== RWD domain-containing protein (RWDD1) in Gallus gallus ==

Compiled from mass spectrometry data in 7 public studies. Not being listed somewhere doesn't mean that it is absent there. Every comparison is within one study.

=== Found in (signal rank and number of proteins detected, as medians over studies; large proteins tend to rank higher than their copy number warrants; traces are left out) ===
- chondrogenic micromass culture — no. 1900 of 5900 (1 study)
- DT40 cells — no. 1900 of 5100 (2 studies, 1500 to 2200)
- midbrain — no. 3400 of 5800 (1 study)
- liver — no. 3300 of 5300 (1 study)
- bursa of Fabricius (Gallus gallus with Reticuloendotheliosis virus) — no. 3800 of 5600 (1 study)
- brain — no. 4100 of 6300 (1 study)

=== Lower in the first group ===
- day 15 vs day 1 of chondrogenic culture — chondrogenic micromass cultures from chicken embryonic limb bud chondroprogenitor cells — 1.5x (n=3)
- day 6 vs day 1 of chondrogenic culture — chondrogenic micromass cultures from chicken embryonic limb bud chondroprogenitor cells — 2.8x (n=3)